## Proteome of laser-microdissected lobular epithelium and peri-lobular stroma from premenopausal human breast [1-300 of 901]

Breast lobules, the milk-producing epithelial units, and the stroma within about 25 µm of them were laser-microdissected from formalin-fixed, paraffin-embedded biopsies. The biopsies came from premenopausal women enrolled in a breast cancer prevention trial and were taken before any treatment. Crosslinks were reversed and the extracellular matrix solubilised before label-free LC-MS/MS.

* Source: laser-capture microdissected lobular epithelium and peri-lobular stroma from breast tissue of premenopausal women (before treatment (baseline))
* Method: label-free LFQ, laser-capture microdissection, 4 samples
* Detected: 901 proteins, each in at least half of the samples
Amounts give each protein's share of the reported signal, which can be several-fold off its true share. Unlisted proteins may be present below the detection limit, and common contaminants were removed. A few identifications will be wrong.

| Gene | Name | Abundance (ppm) |
| --- | --- | --- |
| COL1A1 | Collagen alpha-1(I) chain | 260000 |
| COL1A2 | Collagen alpha-2(I) chain | 170000 |
| COL3A1 | Collagen alpha-1(III) chain | 110000 |
| COL6A3 | Collagen alpha-3(VI) chain | 56000 |
| ALB | Albumin | 39000 |
| H4C1 | Histone H4 | 32000 |
| COL14A1 | Collagen alpha-1(XIV) chain | 14000 |
| COL6A1 | Collagen alpha-1(VI) chain | 13000 |
| VIM | Vimentin | 12000 |
| COL6A2 | Collagen alpha-2(VI) chain | 11000 |
| LMNA | Prelamin-A/C | 11000 |
| ACTC1/ACTA2/ACTG2/… | Actin, alpha cardiac muscle 1 | 9800 |
| ANXA2/ANXA2P2 | Annexin A2 | 5600 |
| ENO1 | Alpha-enolase | 5400 |
| HSPG2 | Basement membrane-specific heparan sulfate proteoglycan core protein | 5200 |
| LUM | Lumican | 4800 |
| MYH9 | Myosin-9 | 4800 |
| FLNA | Filamin-A | 4300 |
| GAPDH | Glyceraldehyde-3-phosphate dehydrogenase | 4000 |
| FBN1 | Fibrillin-1 | 3700 |
| UBC | Polyubiquitin-C | 3700 |
| DSP | Desmoplakin | 3500 |
| IGKC | Immunoglobulin kappa constant | 3100 |
| COL7A1 | Collagen alpha-1(VII) chain | 3000 |
| HBB | Hemoglobin subunit beta | 3000 |
| EEF1A1P5/EEF1A1/EEF1A2 | Putative elongation factor 1-alpha-like 3 | 2900 |
| COL4A2 | Collagen alpha-2(IV) chain | 2800 |
| ATP5F1A | ATP synthase F(1) complex subunit alpha, mitochondrial | 2800 |
| DCN | Decorin | 2800 |
| H3C15/H3-4/H3-3A/… | Histone H3.2 | 2800 |
| TF | Serotransferrin | 2700 |
| OGN | Mimecan | 2600 |
| ATP5F1B | ATP synthase F(1) complex subunit beta, mitochondrial | 2400 |
| PKM | Pyruvate kinase PKM | 2100 |
| PLEC | Plectin | 2100 |
| PPIA | Peptidyl-prolyl cis-trans isomerase A | 2000 |
| FASN | Fatty acid synthase | 2000 |
| TAGLN | Transgelin | 2000 |
| COL5A2 | Collagen alpha-2(V) chain | 2000 |
| IGHG1 | Immunoglobulin heavy constant gamma 1 | 1900 |
| HNRNPA2B1 | Heterogeneous nuclear ribonucleoproteins A2/B1 | 1800 |
| ANXA5 | Annexin A5 | 1700 |
| C3 | Complement C3 | 1700 |
| ANXA1 | Annexin A1 | 1600 |
| COL6A6 | Collagen alpha-6(VI) chain | 1600 |
| KRT8 | Keratin, type II cytoskeletal 8 | 1400 |
| HSP90B1 | Endoplasmin | 1400 |
| AHNAK | Neuroblast differentiation-associated protein AHNAK | 1300 |
| H2AC6/H2AC25/H2AC4 | Histone H2A type 1-C | 1300 |
| MYH11 | Myosin-11 | 1200 |
| MYL6 | Myosin light polypeptide 6 | 1200 |
| NID1 | Nidogen-1 | 1200 |
| HBA1 | Hemoglobin subunit alpha | 1200 |
| HSPA5 | Endoplasmic reticulum chaperone BiP | 1200 |
| NCL | Nucleolin | 1200 |
| LAMC1 | Laminin subunit gamma-1 | 1100 |
| VCL | Vinculin | 1100 |
| IGHA1 | Immunoglobulin heavy constant alpha 1 | 1100 |
| TUBB | Tubulin beta chain | 1100 |
| TPI1 | Triosephosphate isomerase | 1000 |
| LAMB2 | Laminin subunit beta-2 | 1000 |
| EMILIN1 | EMILIN-1 | 1000 |
| GSTP1 | Glutathione S-transferase P | 990 |
| H2BC14/H2BC15/H2BC9/… | Histone H2B type 1-M | 980 |
| PGK1 | Phosphoglycerate kinase 1 | 970 |
| COL18A1 | Collagen alpha-1(XVIII) chain | 970 |
| HSP90AA1 | Heat shock protein HSP 90-alpha | 960 |
| COL4A1 | Collagen alpha-1(IV) chain | 950 |
| APOA1 | Apolipoprotein A-I | 930 |
| KRT18 | Keratin, type I cytoskeletal 18 | 920 |
| COL5A1 | Collagen alpha-1(V) chain | 920 |
| TGFBI | Transforming growth factor-beta-induced protein ig-h3 | 900 |
| CFL1 | Cofilin-1 | 880 |
| DPYSL2 | Dihydropyrimidinase-related protein 2 | 880 |
| HSPA1B/HSPA1A | Heat shock 70 kDa protein 1B | 880 |
| RPS9 | Small ribosomal subunit protein uS4 | 870 |
| HNRNPC | Heterogeneous nuclear ribonucleoproteins C1/C2 | 870 |
| XRCC6 | X-ray repair cross-complementing protein 6 | 870 |
| PYGB | Glycogen phosphorylase, brain form | 860 |
| PRDX1 | Peroxiredoxin-1 | 850 |
| HNRNPK | Heterogeneous nuclear ribonucleoprotein K | 850 |
| DPT | Dermatopontin | 850 |
| PRDX2 | Peroxiredoxin-2 | 850 |
| LAMA5 | Laminin subunit alpha-5 | 840 |
| RPS3 | Small ribosomal subunit protein uS3 | 820 |
| SPTAN1 | Spectrin alpha chain, non-erythrocytic 1 | 810 |
| CLTC | Clathrin heavy chain 1 | 810 |
| UBA1 | Ubiquitin-like modifier-activating enzyme 1 | 800 |
| PIGR | Polymeric immunoglobulin receptor | 780 |
| LMNB2 | Lamin-B2 | 770 |
| ACTN1 | Alpha-actinin-1 | 760 |
| GANAB | Neutral alpha-glucosidase AB | 760 |
| TPM3 | Tropomyosin alpha-3 chain | 750 |
| EEF2 | Elongation factor 2 | 740 |
| TKT | Transketolase | 740 |
| HNRNPU | Heterogeneous nuclear ribonucleoprotein U | 740 |
| HNRNPM | Heterogeneous nuclear ribonucleoprotein M | 730 |
| HSPD1 | 60 kDa heat shock protein, mitochondrial | 720 |
| COL15A1 | Collagen alpha-1(XV) chain | 720 |
| ALDH9A1 | 4-trimethylaminobutyraldehyde dehydrogenase | 700 |
| ALDOA | Fructose-bisphosphate aldolase A | 680 |
| PDIA3 | Protein disulfide-isomerase A3 | 680 |
| HSP90AB1 | Heat shock protein HSP 90-beta | 670 |
| RPS16 | Small ribosomal subunit protein uS9 | 670 |
| PEBP1 | Phosphatidylethanolamine-binding protein 1 | 650 |
| CALD1 | Caldesmon | 650 |
| MDH2 | Malate dehydrogenase, mitochondrial | 650 |
| RACK1 | Small ribosomal subunit protein RACK1 | 630 |
| LMNB1 | Lamin-B1 | 620 |
| JUP | Junction plakoglobin | 610 |
| PHB1 | Prohibitin 1 | 610 |
| RPL18 | Large ribosomal subunit protein eL18 | 610 |
| CNN1 | Calponin-1 | 600 |
| YWHAE | 14-3-3 protein epsilon | 590 |
| RPL13 | Large ribosomal subunit protein eL13 | 590 |
| NME2/NME1/NME2P1 | Nucleoside diphosphate kinase B | 590 |
| LAMA3 | Laminin subunit alpha-3 | 580 |
| TPM4 | Tropomyosin alpha-4 chain | 580 |
| HNRNPA1/HNRNPA1L2 | Heterogeneous nuclear ribonucleoprotein A1 | 570 |
| ATP1A1 | Sodium/potassium-transporting ATPase subunit alpha-1 | 560 |
| TINAGL1 | Tubulointerstitial nephritis antigen-like | 560 |
| RPL7 | Large ribosomal subunit protein uL30 | 560 |
| FN1 | Fibronectin | 550 |
| ACTN4 | Alpha-actinin-4 | 540 |
| GSN | Gelsolin | 540 |
| TLN1 | Talin-1 | 530 |
| PFN1 | Profilin-1 | 530 |
| RPL4 | Large ribosomal subunit protein uL4 | 520 |
| SPTBN1 | Spectrin beta chain, non-erythrocytic 1 | 520 |
| RPSA | Small ribosomal subunit protein uS2 | 520 |
| PRKDC | DNA-dependent protein kinase catalytic subunit | 520 |
| RPL7A | Large ribosomal subunit protein eL8 | 520 |
| DYNC1H1 | Cytoplasmic dynein 1 heavy chain 1 | 510 |
| AGRN | Agrin | 510 |
| TUBB4B/TUBB4A | Tubulin beta-4B chain | 500 |
| ALDH7A1 | Alpha-aminoadipic semialdehyde dehydrogenase | 500 |
| ANXA3 | Annexin A3 | 490 |
| CALM3/CALM2/CALM1 | Calmodulin-3 | 480 |
| HSPB1 | Heat shock protein beta-1 | 480 |
| P4HB | Protein disulfide-isomerase | 480 |
| ITIH1 | Inter-alpha-trypsin inhibitor heavy chain H1 | 470 |
| JCHAIN | Immunoglobulin J chain | 460 |
| TUFM | Elongation factor Tu, mitochondrial | 460 |
| SERPINA1 | Alpha-1-antitrypsin | 460 |
| RPL6 | Large ribosomal subunit protein eL6 | 460 |
| PHB2 | Prohibitin-2 | 450 |
| CSRP1 | Cysteine and glycine-rich protein 1 | 450 |
| PRDX6 | Peroxiredoxin-6 | 450 |
| LGALS3 | Galectin-3 | 450 |
| RPN1 | Dolichyl-diphosphooligosaccharide--protein glycosyltransferase subunit 1 | 450 |
| LDHA | L-lactate dehydrogenase A chain | 440 |
| H1-0 | Histone H1.0 | 430 |
| RPL14 | Large ribosomal subunit protein eL14 | 430 |
| IQGAP1 | Ras GTPase-activating-like protein IQGAP1 | 420 |
| LGALS1 | Galectin-1 | 420 |
| TAGLN2 | Transgelin-2 | 420 |
| RPS18 | Small ribosomal subunit protein uS13 | 420 |
| H2BC21/H2BC3/H2BC17/… | Histone H2B type 2-E | 420 |
| SFPQ | Splicing factor, proline- and glutamine-rich | 410 |
| SRSF3 | Serine/arginine-rich splicing factor 3 | 410 |
| PPIB | Peptidyl-prolyl cis-trans isomerase B | 400 |
| SELENBP1 | Methanethiol oxidase | 400 |
| LAMB3 | Laminin subunit beta-3 | 390 |
| KRT7 | Keratin, type II cytoskeletal 7 | 390 |
| RPS8 | Small ribosomal subunit protein eS8 | 380 |
| NID2 | Nidogen-2 | 380 |
| ARPC4 | Actin-related protein 2/3 complex subunit 4 | 380 |
| HSPA9 | Stress-70 protein, mitochondrial | 380 |
| RPS13 | Small ribosomal subunit protein uS15 | 380 |
| VCP | Transitional endoplasmic reticulum ATPase | 380 |
| PRELP | Prolargin | 380 |
| PHGDH | D-3-phosphoglycerate dehydrogenase | 370 |
| FGA | Fibrinogen alpha chain | 370 |
| ANPEP | Aminopeptidase N | 370 |
| EIF2S3/EIF2S3B | Eukaryotic translation initiation factor 2 subunit 3 | 360 |
| LDHB | L-lactate dehydrogenase B chain | 360 |
| ANXA6 | Annexin A6 | 350 |
| HNRNPA3 | Heterogeneous nuclear ribonucleoprotein A3 | 350 |
| TXNDC5 | Thioredoxin domain-containing protein 5 | 350 |
| DDX39B/DDX39A | Spliceosome RNA helicase DDX39B | 350 |
| GLUD1/GLUD2 | Glutamate dehydrogenase 1, mitochondrial | 350 |
| CCT3 | T-complex protein 1 subunit gamma | 340 |
| LTF | Lactotransferrin | 340 |
| DBI | Acyl-CoA-binding protein | 340 |
| SERPINC1 | Antithrombin-III | 340 |
| IGLC3/IGLC2/IGLC6/… | Immunoglobulin lambda constant 3 | 330 |
| TXN | Thioredoxin | 330 |
| ITGB4 | Integrin beta-4 | 330 |
| FGG | Fibrinogen gamma chain | 330 |
| HP1BP3 | Heterochromatin protein 1-binding protein 3 | 330 |
| RPS4X | Small ribosomal subunit protein eS4, X isoform | 320 |
| COL21A1 | Collagen alpha-1(XXI) chain | 320 |
| CAPN1 | Calpain-1 catalytic subunit | 320 |
| FGB | Fibrinogen beta chain | 320 |
| GOT2 | Aspartate aminotransferase, mitochondrial | 320 |
| CNDP2 | Cytosolic non-specific dipeptidase | 320 |
| XRCC5 | X-ray repair cross-complementing protein 5 | 320 |
| DHX9 | ATP-dependent RNA helicase A | 320 |
| ANXA4 | Annexin A4 | 310 |
| YWHAZ | 14-3-3 protein zeta/delta | 310 |
| DDX17 | Probable ATP-dependent RNA helicase DDX17 | 310 |
| RAN | GTP-binding nuclear protein Ran | 310 |
| RPS28 | Small ribosomal subunit protein eS28 | 310 |
| CRABP1 | Cellular retinoic acid-binding protein 1 | 310 |
| MATN2 | Matrilin-2 | 310 |
| EEF1G | Elongation factor 1-gamma | 300 |
| CCT8 | T-complex protein 1 subunit theta | 300 |
| PRDX3 | Thioredoxin-dependent peroxide reductase, mitochondrial | 300 |
| MYL12A/MYL12B | Myosin regulatory light chain 12A | 300 |
| RPL12 | Large ribosomal subunit protein uL11 | 290 |
| GDI2 | Rab GDP dissociation inhibitor beta | 290 |
| H1-5 | Histone H1.5 | 290 |
| CAVIN1 | Caveolae-associated protein 1 | 290 |
| MT-CO2 | Cytochrome c oxidase subunit 2 | 290 |
| CKAP4 | Cytoskeleton-associated protein 4 | 290 |
| APRT | Adenine phosphoribosyltransferase | 280 |
| MACROH2A1 | Core histone macro-H2A.1 | 280 |
| RPS25 | Small ribosomal subunit protein eS25 | 270 |
| C4B/C4A | Complement C4-B | 270 |
| ITGA6 | Integrin alpha-6 | 270 |
| HMGB1/HMGB1P1 | High mobility group protein B1 | 270 |
| RPL10A | Large ribosomal subunit protein uL1 | 260 |
| SERPINH1 | Serpin H1 | 260 |
| SERPINA3 | Alpha-1-antichymotrypsin | 260 |
| CAT | Catalase | 260 |
| CAPG | Macrophage-capping protein | 260 |
| ACADVL | Very long-chain specific acyl-CoA dehydrogenase, mitochondrial | 260 |
| MSN | Moesin | 260 |
| HNRNPR | Heterogeneous nuclear ribonucleoprotein R | 260 |
| RPS19 | Small ribosomal subunit protein eS19 | 260 |
| TNXB | Tenascin-X | 260 |
| LAMB1 | Laminin subunit beta-1 | 260 |
| CBR1 | Carbonyl reductase [NADPH] 1 | 260 |
| FLNB | Filamin-B | 260 |
| RBMX | RNA-binding motif protein, X chromosome | 260 |
| MIF | Macrophage migration inhibitory factor | 260 |
| TALDO1 | Transaldolase | 250 |
| H1-4 | Histone H1.4 | 250 |
| SRSF7 | Serine/arginine-rich splicing factor 7 | 250 |
| HPX | Hemopexin | 250 |
| RPLP0 | Large ribosomal subunit protein uL10 | 250 |
| SRSF1 | Serine/arginine-rich splicing factor 1 | 250 |
| GPI | Glucose-6-phosphate isomerase | 250 |
| FSCN1 | Fascin | 250 |
| SNRPD3 | Small nuclear ribonucleoprotein Sm D3 | 250 |
| WDR1 | WD repeat-containing protein 1 | 240 |
| PDIA6 | Protein disulfide-isomerase A6 | 240 |
| COL2A1 | Collagen alpha-1(II) chain | 240 |
| RPL13A | Large ribosomal subunit protein uL13 | 240 |
| PTBP1 | Polypyrimidine tract-binding protein 1 | 240 |
| RAB7A | Ras-related protein Rab-7a | 240 |
| RPS3A | Small ribosomal subunit protein eS1 | 240 |
| LAMC2 | Laminin subunit gamma-2 | 240 |
| DDOST | Dolichyl-diphosphooligosaccharide--protein glycosyltransferase 48 kDa subunit | 240 |
| RPS6 | Small ribosomal subunit protein eS6 | 240 |
| CTNNA1 | Catenin alpha-1 | 230 |
| RPL23A | Large ribosomal subunit protein uL23 | 230 |
| IGHG2 | Immunoglobulin heavy constant gamma 2 | 230 |
| SET/SETSIP | Protein SET | 230 |
| PRDX5 | Peroxiredoxin-5, mitochondrial | 230 |
| RPLP2 | Large ribosomal subunit protein P2 | 230 |
| EEF1D | Elongation factor 1-delta | 230 |
| RPL22 | Large ribosomal subunit protein eL22 | 230 |
| IGHM | Immunoglobulin heavy constant mu | 230 |
| RPL11 | Large ribosomal subunit protein uL5 | 220 |
| NONO | Non-POU domain-containing octamer-binding protein | 220 |
| COPA | Coatomer subunit alpha | 220 |
| RPL27A | Large ribosomal subunit protein uL15 | 220 |
| SEPTIN2 | Septin-2 | 220 |
| RPS5 | Small ribosomal subunit protein uS7 | 220 |
| HP | Haptoglobin | 220 |
| HSPA8 | Heat shock cognate 71 kDa protein | 220 |
| HSPE1 | 10 kDa heat shock protein, mitochondrial | 220 |
| RAB11B/RAB11A | Ras-related protein Rab-11B | 210 |
| AZGP1 | Zinc-alpha-2-glycoprotein | 210 |
| ATP5PO | ATP synthase peripheral stalk subunit OSCP, mitochondrial | 210 |
| VDAC2 | Non-selective voltage-gated ion channel VDAC2 | 210 |
| HNRNPD | Heterogeneous nuclear ribonucleoprotein D0 | 210 |
| PARK7 | Parkinson disease protein 7 | 210 |
| RPS2 | Small ribosomal subunit protein uS5 | 210 |
| PDIA4 | Protein disulfide-isomerase A4 | 210 |
| VAT1 | Synaptic vesicle membrane protein VAT-1 homolog | 210 |
| NUMA1 | Nuclear mitotic apparatus protein 1 | 200 |
| TCP1 | T-complex protein 1 subunit alpha | 200 |
| KHSRP | Far upstream element-binding protein 2 | 200 |
| ARHGDIA | Rho GDP-dissociation inhibitor 1 | 200 |
| MAOB | Amine oxidase [flavin-containing] B | 200 |
| RPS20 | Small ribosomal subunit protein uS10 | 200 |
| RPL8 | Large ribosomal subunit protein uL2 | 200 |
| UQCRC1 | Cytochrome b-c1 complex subunit 1, mitochondrial | 200 |
| RPN2 | Dolichyl-diphosphooligosaccharide--protein glycosyltransferase subunit 2 | 200 |
| RPL5 | Large ribosomal subunit protein uL18 | 190 |
| CCT2 | T-complex protein 1 subunit beta | 190 |
| TMPO | Lamina-associated polypeptide 2, isoforms beta/gamma | 190 |
| SND1 | Staphylococcal nuclease domain-containing protein 1 | 190 |
| FMOD | Fibromodulin | 190 |
| MYO1C | Unconventional myosin-Ic | 190 |
| RNH1 | Ribonuclease inhibitor | 190 |
| CCT4 | T-complex protein 1 subunit delta | 190 |
| CLIC1 | Chloride intracellular channel protein 1 | 190 |

Values are each protein's share of the total signal, not absolute amounts. Fibrillar collagens I and III and the chains of collagen VI lead the list, showing how much of the dissected material is peri-lobular matrix. Vimentin, smooth-muscle actin and myosin-11 and transgelin point to stromal and myoepithelial cells, and keratin 8 marks luminal epithelium. Albumin, haemoglobin, transferrin and immunoglobulins come from blood and interstitial fluid held in the tissue.